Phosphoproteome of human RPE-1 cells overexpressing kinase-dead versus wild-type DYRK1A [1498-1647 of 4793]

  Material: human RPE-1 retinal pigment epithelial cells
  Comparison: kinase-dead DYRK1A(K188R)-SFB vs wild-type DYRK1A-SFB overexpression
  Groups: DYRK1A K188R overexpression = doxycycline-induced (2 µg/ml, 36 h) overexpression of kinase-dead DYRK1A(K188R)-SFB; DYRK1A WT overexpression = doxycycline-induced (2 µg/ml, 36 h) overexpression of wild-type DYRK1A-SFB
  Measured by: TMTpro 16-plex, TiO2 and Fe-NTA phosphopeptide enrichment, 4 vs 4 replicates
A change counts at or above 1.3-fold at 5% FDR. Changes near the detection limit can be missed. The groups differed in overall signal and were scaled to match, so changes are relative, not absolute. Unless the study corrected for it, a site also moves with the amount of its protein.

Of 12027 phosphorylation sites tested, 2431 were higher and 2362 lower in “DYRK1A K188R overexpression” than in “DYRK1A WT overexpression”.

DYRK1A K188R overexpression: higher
  AHNAK S3362 – Neuroblast differentiation-associated protein AHNAK [Q09666] [2.3×, 4/4 agree]
  AHCTF1 S1541 – Protein ELYS [Q8WYP5] [2.3×, 4/4 agree]
  NIFK T238 – MKI67 FHA domain-interacting nucleolar phosphoprotein [Q9BYG3] [2.3×, 4/4 agree]
  SHKBP1 T696 – SH3KBP1-binding protein 1 [Q8TBC3] [2.3×, 4/4 agree]
  UBE2O S515 – (E3-independent) E2 ubiquitin-conjugating enzyme [Q9C0C9] [2.3×, 4/4 agree]
  CEP350 S1061 – Centrosome-associated protein 350 [Q5VT06] [2.3×, 4/4 agree]
  GINS2 S182 – DNA replication complex GINS protein PSF2 [Q9Y248] [2.3×, 4/4 agree]
  MCM3 S672 – DNA replication licensing factor MCM3 [P25205] [2.3×, 4/4 agree]
  CHD4 S1308 – Chromodomain-helicase-DNA-binding protein 4 [Q14839] [2.3×, 4/4 agree]
  TACC3 S317 – Transforming acidic coiled-coil-containing protein 3 [Q9Y6A5] [2.3×, 4/4 agree]
  HIRIP3 S142 – HIRA-interacting protein 3 [Q9BW71] [2.3×, 4/4 agree]
  CLIP2 S42 – CAP-Gly domain-containing linker protein 2 [Q9UDT6] [2.3×, 4/4 agree]
  EFHD2 S74 – EF-hand domain-containing protein D2 [Q96C19] [2.3×, 4/4 agree]
  AHCTF1 S1898 – Protein ELYS [Q8WYP5] [2.3×, 4/4 agree]
  MAP4 S636 – Microtubule-associated protein [P27816] [2.3×, 4/4 agree]
  YAP1 S340 – Transcriptional coactivator YAP1 [P46937] [2.3×, 4/4 agree]
  POLA1 S186 – DNA polymerase [A0A087WU64] [2.3×, 4/4 agree]
  DPYSL2 T514 – Dihydropyrimidinase-related protein 2 [Q16555] [2.3×, 4/4 agree]
  MYCBP2 S3478 – E3 ubiquitin-protein ligase MYCBP2 [O75592] [2.3×, 4/4 agree]
  LARP1 S1058 – La-related protein 1 [Q6PKG0] [2.3×, 4/4 agree]
  ICE2 S326 – Little elongation complex subunit 2 [Q659A1] [2.3×, 4/4 agree]
  INCENP S828 – Inner centromere protein [Q9NQS7] [2.3×, 4/4 agree]
  DBNL S232 – Drebrin-like protein [Q9UJU6] [2.3×, 4/4 agree]
  ZNF185 S64 – Zinc finger protein 185 [O15231] [2.3×, 4/4 agree]
  BCORL1 S1076 [A0A075B6Q3] [2.3×, 4/4 agree]
  PAK2 S58 – Serine/threonine-protein kinase PAK 2 [Q13177] [2.3×, 4/4 agree]
  POLA2 S141 – DNA polymerase alpha subunit B [Q14181] [2.3×, 4/4 agree]
  RHPN2 Y269 and/or S272 – Rhophilin-2 [Q8IUC4] [2.3×, 4/4 agree]
  INCENP S142 – Inner centromere protein [Q9NQS7] [2.3×, 4/4 agree]
  PAK1 T212 – Non-specific serine/threonine protein kinase [Q13153] [2.3×, 4/4 agree]
  PCNP S87 – PEST proteolytic signal-containing nuclear protein [Q8WW12] [2.3×, 4/4 agree]
  CCDC61 S334 – Centrosomal protein CCDC61 [Q9Y6R9] [2.3×, 4/4 agree]
  LZTS2 S99 – Leucine zipper putative tumor suppressor 2 [Q9BRK4] [2.3×, 4/4 agree]
  TICRR S838 – Treslin [Q7Z2Z1] [2.3×, 4/4 agree]
  EPB41L3 T469 – Band 4.1-like protein 3 [Q9Y2J2] [2.3×, 4/4 agree]
  MAP4 S825 – Microtubule-associated protein [P27816] [2.3×, 4/4 agree]
  GAB1 Y659 – GRB2-associated-binding protein 1 [Q13480] [2.3×, 4/4 agree]
  TCOF1 S1228 – Treacle protein [Q13428] [2.3×, 4/4 agree]
  CCDC61 S473 – Centrosomal protein CCDC61 [Q9Y6R9] [2.3×, 4/4 agree]
  CASP8AP2 S1327 – CASP8-associated protein 2 [Q9UKL3] [2.3×, 4/4 agree]
  KIF20A S532 – Kinesin-like protein KIF20A [O95235] [2.3×, 4/4 agree]
  SH3BP5L S350 – SH3 domain-binding protein 5-like [Q7L8J4] [2.3×, 4/4 agree]
  PRC1 S513 – Protein regulator of cytokinesis 1 [O43663] [2.3×, 4/4 agree]
  DENR S73 – Density-regulated protein [O43583] [2.3×, 4/4 agree]
  GTSE1 S171 – G2 and S phase-expressed protein 1 [Q9NYZ3] [2.3×, 4/4 agree]
  KNL1 S1773 – Outer kinetochore KNL1 complex subunit KNL1 [Q8NG31] [2.3×, 4/4 agree]
  MAP1B T1898 – Microtubule-associated protein 1B [P46821] [2.3×, 4/4 agree]
  WDHD1 S383 – WD repeat and HMG-box DNA-binding protein 1 [O75717] [2.3×, 4/4 agree]
  AHCTF1 S1232 – Protein ELYS [Q8WYP5] [2.3×, 4/4 agree]
  HTATSF1 S616 – 17S U2 SnRNP complex component HTATSF1 [O43719] [2.3×, 4/4 agree]
  GPAT3 S77 – Glycerol-3-phosphate acyltransferase 3 [Q53EU6] [2.3×, 4/4 agree]
  CDC25A S18 – M-phase inducer phosphatase 1 [P30304] [2.3×, 4/4 agree]
  ZFC3H1 S1046 – Zinc finger C3H1 domain-containing protein [O60293] [2.3×, 4/4 agree]
  DPYSL2 S517 – Dihydropyrimidinase-related protein 2 [Q16555] [2.3×, 4/4 agree]
  CEP350 S1613 – Centrosome-associated protein 350 [Q5VT06] [2.3×, 4/4 agree]
  RAI1 T1136 – Retinoic acid-induced protein 1 [Q7Z5J4] [2.3×, 4/4 agree]
  OGFR S537 – Opioid growth factor receptor [Q9NZT2] [2.3×, 4/4 agree]
  TLN1 S425 – Talin-1 [Q9Y490] [2.3×, 4/4 agree]
  HECTD2 S67 – Probable E3 ubiquitin-protein ligase HECTD2 [Q5U5R9] [2.3×, 4/4 agree]
  WNK4 S680 – Serine/threonine-protein kinase WNK4 [Q96J92] [2.3×, 4/4 agree]
  LIG3 S242 – DNA ligase 3 [P49916] [2.3×, 4/4 agree]
  MED1 S1401 – Mediator of RNA polymerase II transcription subunit 1 [Q15648] [2.3×, 4/4 agree]
  MKNK2 S74 – MAP kinase-interacting serine/threonine-protein kinase 2 [Q9HBH9] [2.3×, 4/4 agree]
  RUNX1 S21 – Runt-related transcription factor 1 [Q01196] [2.3×, 4/4 agree]
  PRC1 S4 – Protein regulator of cytokinesis 1 [O43663] [2.3×, 4/4 agree]
  ZNF318 S1896 – Zinc finger protein 318 [Q5VUA4] [2.3×, 4/4 agree]
  NOLC1 S643 – Nucleolar and coiled-body phosphoprotein 1 [Q14978] [2.3×, 4/4 agree]
  C9orf40 S76 – Uncharacterized protein C9orf40 [Q8IXQ3] [2.3×, 4/4 agree]
  STMN1 S16 – Stathmin [P16949] [2.3×, 4/4 agree]
  KLF16 S109 – Krueppel-like factor 16 [Q9BXK1] [2.3×, 4/4 agree]
  CENPU S141 – Centromere protein U [Q71F23] [2.3×, 4/4 agree]
  TBX2 S386 – T-box transcription factor TBX2 [Q13207] [2.3×, 4/4 agree]
  YAP1 S400 – Transcriptional coactivator YAP1 [P46937] [2.3×, 4/4 agree]
  HDGF S165 – Hepatoma-derived growth factor [P51858] [2.3×, 4/4 agree]
  KIF13A S1529 – Kinesin-like protein KIF13A [Q9H1H9] [2.3×, 4/4 agree]

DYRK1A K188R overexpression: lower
  SORBS2 S302 – Sorbin and SH3 domain-containing protein 2 [O94875] [2×, 4/4 agree]
  RILPL2 S107 – RILP-like protein 2 [Q969X0] [2×, 4/4 agree]
  HNRNPA1 S4 – Heterogeneous nuclear ribonucleoprotein A1 [P09651] [2×, 4/4 agree]
  SDC4 Y197 – Syndecan-4 [P31431] [2×, 4/4 agree]
  PCDHGC3 S733 – Protocadherin gamma-C3 [Q9UN70] [2×, 4/4 agree]
  AIFM1 S268 – Apoptosis-inducing factor 1, mitochondrial [O95831] [2×, 4/4 agree]
  AKAP13 S2718 – A-kinase anchor protein 13 [Q12802] [2×, 4/4 agree]
  HIC1 S366 – Hypermethylated in cancer 1 protein [Q14526] [2×, 4/4 agree]
  TNS1 T1432 – Tensin-1 [Q9HBL0] [2×, 4/4 agree]
  CLN3 T19 – Battenin [Q13286] [2×, 4/4 agree]
  PRKCA T228 – Protein kinase C alpha type [P17252] [2×, 4/4 agree]
  MAP1A S1776 – Microtubule-associated protein 1A [P78559] [2×, 4/4 agree]
  PRRC2C S2692 – Protein PRRC2C [Q9Y520] [2×, 4/4 agree]
  CAP1 T307 – Adenylyl cyclase-associated protein 1 [Q01518] [2×, 4/4 agree]
  EIF3B S119 – Eukaryotic translation initiation factor 3 subunit B [P55884] [2×, 4/4 agree]
  ZNF692 S231 – Zinc finger protein 692 [Q9BU19] [2×, 4/4 agree]
  ANK2 S34 – Ankyrin-2 [Q01484] [2×, 4/4 agree]
  ERBB2 S1054 – Receptor protein-tyrosine kinase [P04626] [2×, 4/4 agree]
  CDR2 S344 – Cerebellar degeneration-related protein 2 [Q01850] [2×, 4/4 agree]
  PHLDB2 T550 – Pleckstrin homology-like domain family B member 2 [Q86SQ0] [2×, 4/4 agree]
  PTPN13 S2032 – Tyrosine-protein phosphatase non-receptor type 13 [Q12923] [2×, 4/4 agree]
  GCC2 S591 – GRIP and coiled-coil domain-containing protein 2 [Q8IWJ2] [2×, 4/4 agree]
  CELSR1 S3009 – Cadherin EGF LAG seven-pass G-type receptor 1 [Q9NYQ6] [2×, 4/4 agree]
  WFS1 S235 – Wolframin [O76024] [2×, 4/4 agree]
  GCC2 S446 – GRIP and coiled-coil domain-containing protein 2 [Q8IWJ2] [2×, 4/4 agree]
  SRRM1 S694 – Serine/arginine repetitive matrix protein 1 [Q8IYB3] [2×, 4/4 agree]
  MYLK T883 – Myosin light chain kinase, smooth muscle [Q15746] [2×, 4/4 agree]
  LIMA1 S698 – LIM domain and actin-binding protein 1 [Q9UHB6] [2×, 4/4 agree]
  PSEN2 S25 – Presenilin [P49810] [2×, 4/4 agree]
  PACSIN3 S276 – Protein kinase C and casein kinase substrate in neurons protein 3 [Q9UKS6] [2×, 4/4 agree]
  SLC2A10 S520 – Solute carrier family 2, facilitated glucose transporter member 10 [O95528] [2×, 4/4 agree]
  ABLIM1 S209 – Actin-binding LIM protein 1 [J3QSX6] [2×, 4/4 agree]
  PEAK1 S823 – Inactive tyrosine-protein kinase PEAK1 [Q9H792] [2×, 4/4 agree]
  PML T409 – Protein PML [P29590] [2×, 4/4 agree]
  SLC4A4 S245 – Electrogenic sodium bicarbonate cotransporter 1 [Q9Y6R1] [2×, 4/4 agree]
  LBH S63 – Protein LBH [Q53QV2] [2×, 4/4 agree]
  PALLD S595 – Palladin [Q8WX93] [2×, 4/4 agree]
  CPEB4 S252 – Cytoplasmic polyadenylation element-binding protein 4 [Q17RY0] [2×, 4/4 agree]
  NUP98 S1771 – Nuclear pore complex protein Nup98-Nup96 [P52948] [2×, 4/4 agree]
  PCF11 S487 – Pre-mRNA cleavage complex 2 protein Pcf11 [O94913] [2×, 4/4 agree]
  ZFC3H1 S655 – Zinc finger C3H1 domain-containing protein [O60293] [2×, 4/4 agree]
  MYO18A S211 – Myosin XVIIIA [A0A1B0GV45] [2×, 4/4 agree]
  TNS1 S1228 – Tensin-1 [Q9HBL0] [2×, 4/4 agree]
  EEF2K S500 – Eukaryotic elongation factor 2 kinase [O00418] [2×, 4/4 agree]
  DBN1 S381 – Drebrin [Q16643] [2×, 4/4 agree]
  KIAA1671 T126 – Uncharacterized protein KIAA1671 [Q9BY89] [2×, 4/4 agree]
  SPECC1 S216 – Cytospin-B [Q5M775] [2×, 4/4 agree]
  ATP10D S977 – Phospholipid-transporting ATPase VD [Q9P241] [2×, 4/4 agree]
  DAPK1 S289 – Death-associated protein kinase 1 [P53355] [2×, 4/4 agree]
  LILRB4 S252 – Leukocyte immunoglobulin like receptor B4 [Q8NHJ6] [2×, 4/4 agree]
  ATG9A S14 – Autophagy-related protein 9A [Q7Z3C6] [2×, 4/4 agree]
  BHLHE41 T236 – Class E basic helix-loop-helix protein 41 [Q9C0J9] [2×, 3/3 agree]
  RHBDD1 S269 – Rhomboid-related protein 4 [Q8TEB9] [2×, 4/4 agree]
  MYOF S727 – Myoferlin [Q9NZM1] [2×, 4/4 agree]
  MN1 S1075 – Transcriptional activator MN1 [Q10571] [2×, 4/4 agree]
  TGFBR2 S409 – TGF-beta receptor type-2 [P37173] [2×, 4/4 agree]
  SLC2A1 S465 – Solute carrier family 2, facilitated glucose transporter member 1 [P11166] [2×, 4/4 agree]
  CCDC7 S1327 – Coiled-coil domain-containing protein 7 [Q96M83] [1.9×, 4/4 agree]
  LRCH2 T634 – Leucine-rich repeat and calponin homology domain-containing protein 2 [Q5VUJ6] [1.9×, 4/4 agree]
  PLCD3 S105 – 1-phosphatidylinositol 4,5-bisphosphate phosphodiesterase delta-3 [Q8N3E9] [1.9×, 4/4 agree]
  BAG3 S279 – BAG family molecular chaperone regulator 3 [O95817] [1.9×, 4/4 agree]
  FLNA S968 – Filamin-A [P21333] [1.9×, 4/4 agree]
  ERBB2 T1240 – Receptor protein-tyrosine kinase [P04626] [1.9×, 4/4 agree]
  CAMSAP2 S1313 – Calmodulin-regulated spectrin-associated protein 2 [Q08AD1] [1.9×, 4/4 agree]
  ZBTB47 T390 – Zinc finger and BTB domain-containing protein 47 [Q9UFB7] [1.9×, 4/4 agree]
  ANXA2 S215 – Annexin A2 [P07355] [1.9×, 4/4 agree]
  BPTF S1310 – Nucleosome-remodeling factor subunit BPTF [Q12830] [1.9×, 4/4 agree]
  PSEN1 S273 – Presenilin [E7ES96] [1.9×, 4/4 agree]
  BAG4 T181 – BAG family molecular chaperone regulator 4 [O95429] [1.9×, 4/4 agree]
  MN1 S1007 – Transcriptional activator MN1 [Q10571] [1.9×, 4/4 agree]
  RRN3 S44 – RNA polymerase I-specific transcription initiation factor RRN3 [Q9NYV6] [1.9×, 4/4 agree]
  TJP1 S1051 – Tight junction protein ZO-1 [Q07157] [1.9×, 4/4 agree]
  PEAK1 S281 – Inactive tyrosine-protein kinase PEAK1 [Q9H792] [1.9×, 4/4 agree]
  NAA38 S29 – N-alpha-acetyltransferase 38, NatC auxiliary subunit [Q9BRA0] [1.9×, 4/4 agree]
  MRPL43 S98 and/or T99 – 39S ribosomal protein L43, mitochondrial [Q8N983] [1.9×, 4/4 agree]